# CP31A 31 kDa ribonucleoprotein, chloroplastic in Arabidopsis thaliana

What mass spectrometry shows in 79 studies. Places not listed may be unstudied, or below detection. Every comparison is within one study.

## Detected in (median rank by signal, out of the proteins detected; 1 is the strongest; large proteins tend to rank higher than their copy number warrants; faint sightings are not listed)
  shoot: #140 of 4100 (6 studies, 71 to 340)
  whole plant: #220 of 4800 (4 studies, 19 to 280)
  leaf epidermis (Arabidopsis thaliana with Fusarium graminearum): #200 of 3600 (1 study)
  seedling: #210 of 3800 (20 studies, middle half 130 to 320)
  leaf: #180 of 2100 (17 studies, middle half 97 to 380)
  leaf epidermis: #260 of 3700 (1 study)
  rosette: #270 of 3100 (4 studies, 110 to 330)
  mature pollen: #340 of 3700 (1 study)
  dry seed: #300 of 2800 (1 study)
  seedling (Arabidopsis thaliana with Actinacidiphila cocklensis): #320 of 2400 (1 study)
  seedling (Arabidopsis thaliana with Actinacidiphila bryophytorum): #370 of 2400 (1 study)
  seed: #1500 of 7800 (1 study)
  cell suspension culture: #1400 of 4800 (1 study)
  root: #1800 of 6600 (5 studies, 1300 to 4800)
  embryo: #970 of 1900 (1 study)
  cultured cells: #1600 of 3500 (3 studies, 960 to 2500)

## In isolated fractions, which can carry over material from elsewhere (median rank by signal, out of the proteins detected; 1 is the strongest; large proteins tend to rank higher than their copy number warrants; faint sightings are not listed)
  seedling, heat-stable proteome: #33 of 650 (1 study)
  leaf, thylakoid membranes: #64 of 2000 (1 study)
  leaf, chloroplasts: #160 of 1400 (1 study)
  leaf apoplast, apoplastic fluid: #210 of 1800 (1 study)
  germinating seed, heat-stable proteome: #110 of 490 (1 study)
  leaf apoplast, apoplastic fluid (Arabidopsis thaliana with Albugo laibachii): #240 of 2000 (1 study)
  leaf, membranes: #280 of 2000 (2 studies, 220 to 350)
  shoot, thylakoids: #320 of 2600 (1 study)
  hypocotyl, cytosol: #370 of 2900 (1 study)
  leaf, cell wall: #330 of 2300 (1 study)
  leaf apoplast, apoplastic fluid (Arabidopsis thaliana with Albugo candida): #370 of 2000 (1 study)
  rosette, apoplast: #240 of 820 (1 study)
  seed, monosomes: #670 of 6300 (1 study)
  seed, polysomes: #610 of 5300 (1 study)
  leaf, apoplastic fluid: #320 of 1300 (1 study)
  cotyledon, soluble fraction: #530 of 1800 (1 study)
  chloroplasts: #800 of 3700 (1 study)
  cell suspension culture, soluble fraction: #1400 of 6000 (1 study)

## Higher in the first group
  YFP-AFP2 overexpression vs Col-0 wild type [dry seeds of Arabidopsis thaliana]: 2-fold (n=3)
  YFP-AFP2 overexpression vs dwa1 dwa2 double mutant, both in dwa1 dwa2 background [dry seeds of Arabidopsis thaliana]: 1.9-fold (n=3)
  combined high light and chilling stress (72 h) vs control conditions, in Col-0 [rosette leaves of Arabidopsis thaliana Col-0 plants]: 3.1-fold (n=3)
  48 h vs 26 h after imbibition [seeds of Arabidopsis thaliana Col-0]: 6.9-fold (n=3)
  72 h vs 48 h after imbibition [seeds of Arabidopsis thaliana Col-0]: 7.2-fold (n=3)
  imbibed (48 h) vs after-ripened seeds, monosomal fraction [seeds of Arabidopsis thaliana accession Cvi-0]: 5.7-fold (n=3)
  12 h white light vs 0 h (etiolated) [whole seedlings of Arabidopsis thaliana Col-0 grown 3 days in the dark]: 2.1-fold (n=3)
  24 h white light vs 0 h (etiolated) [whole seedlings of Arabidopsis thaliana Col-0 grown 3 days in the dark]: 4-fold (n=3)
  48 h white light vs 0 h (etiolated) [whole seedlings of Arabidopsis thaliana Col-0 grown 3 days in the dark]: 4.9-fold (n=3)
  72 h white light vs 0 h (etiolated) [whole seedlings of Arabidopsis thaliana Col-0 grown 3 days in the dark]: 4.7-fold (n=3)
  96 h white light vs 0 h (etiolated) [whole seedlings of Arabidopsis thaliana Col-0 grown 3 days in the dark]: 5.1-fold (n=3)
  light-grown vs dark-grown [Arabidopsis thaliana cell suspension cultures]: 1.9-fold (n=4)

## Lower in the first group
  8 h high light vs normal light [leaves of 5-week-old Arabidopsis thaliana Col-0 plants]: 1.8-fold (n=4)
  150 mM NaCl for 2 days vs untreated, in Col-0 [seedlings of Arabidopsis thaliana Col-0]: 3.3-fold (n=3)
  lincomycin vs untreated, in Col-0 [6-day-old Arabidopsis thaliana Col-0 seedlings]: 2.9-fold (n=3)
  lincomycin vs untreated, in gun1-102 mutant [6-day-old Arabidopsis thaliana gun1-102 mutant seedlings]: 2.5-fold (n=3)
  ctu2 mutant vs wild type [shoots of 15-day-old Arabidopsis thaliana seedlings]: 1.7-fold (n=6)
  nitrogen starvation vs control with nitrogen [Arabidopsis thaliana Col-0 plants]: 1.7-fold (n=4)
  carbon starvation vs control with carbon, in atg5 knockout [Arabidopsis thaliana plants]: 2.2-fold (n=4)
  nitrogen starvation vs control with nitrogen, in atg5 knockout [Arabidopsis thaliana plants]: 2.3-fold (n=4)
  carbon starvation vs control with carbon, in atg7 knockout [Arabidopsis thaliana plants]: 2.3-fold (n=4); this study has 3 more such comparisons

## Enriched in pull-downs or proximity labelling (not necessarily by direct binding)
  UV crosslinked vs non-crosslinked oligo(dT) capture [oligo(dT) RNA interactome capture pull-downs from leaves of mature Arabidopsis thaliana Col-0 plants]: 150-fold (n=4)
  AtGRP7 RNA-bait pull-down vs empty beads [pull-downs with beads from nucleoplasmic protein extract of Arabidopsis thaliana]: 5.1-fold (n=4)
  GFP-FREE1 pull-down vs GFP alone [anti-GFP pull-downs from Arabidopsis thaliana seedlings]: quantified only in GFP-FREE1 (n=3)
  AtGRP7 RNA bait pull-down vs empty beads [AtGRP7 RNA-bait pull-downs from nuclear protein extract of Arabidopsis thaliana seedlings vs empty-bead pull-downs from nuclear protein extract of Arabidopsis thaliana seedlings]: 150-fold (n=4)
  pri-miR159a stem-loop RNA pull-down vs empty beads [streptavidin bead pull-downs of nucleoplasmic extracts from aerial parts of 14-day-old Arabidopsis thaliana Col-0 plants]: 3.4-fold (n=4)